aco2 (Aconitate hydratase, mitochondrial), Danio rerio

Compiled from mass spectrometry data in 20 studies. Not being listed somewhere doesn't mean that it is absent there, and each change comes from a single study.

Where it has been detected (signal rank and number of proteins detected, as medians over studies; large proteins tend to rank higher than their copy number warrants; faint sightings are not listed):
* ventricle: #17 of 5000 (1 study)
* atrium: #19 of 5300 (1 study)
* heart: #25 of 1200 (1 study)
* heart ventricle: #20 of 440 (1 study)
* heart atrium: #33 of 830 (1 study)
* sperm: #85 of 4700 (1 study)
* larva: #110 of 3700 (2 studies, 89 to 130)
* larval trunk: #150 of 5700 (1 study)
* eye: #99 of 1700 (2 studies, 70 to 130)
* tectum and habenula: #67 of 720 (1 study)
* testis: #110 of 1100 (1 study)
* gastrointestinal tract: #150 of 1700 (1 study)
* medulla oblongata: #89 of 580 (1 study)
* liver: #200 of 3000 (2 studies, 100 to 300)
* PAC2 cells: #300 of 6400 (1 study)
* telencephalon: #120 of 700 (1 study)
* embryo: #190 of 1000 (2 studies, 130 to 250)
* endothelial cells: #320 of 2000 (1 study)

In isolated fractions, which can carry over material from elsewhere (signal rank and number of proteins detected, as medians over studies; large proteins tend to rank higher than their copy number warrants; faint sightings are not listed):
* retina photoreceptors, outer segments: #27 of 1000 (1 study)
* heart ventricle, half-decellularized extracellular matrix: #21 of 370 (1 study)
* heart ventricle, decellularized extracellular matrix: #21 of 360 (1 study)
* skeletal muscle, mitochondria: #41 of 1100 (1 study)
* brain, myelin: #69 of 480 (1 study)